Labeo rohita ROHU_007677, Hydroxyacid oxidase 1

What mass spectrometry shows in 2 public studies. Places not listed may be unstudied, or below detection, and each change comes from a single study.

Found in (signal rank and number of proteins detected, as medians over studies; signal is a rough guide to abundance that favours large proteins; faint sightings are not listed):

* kidney [#170 of 820 (1 study)]
* kidney (Labeo rohita with Edwardsiella tarda) [#340 of 660 (1 study)]
* intestine [#690 of 2000 (1 study)]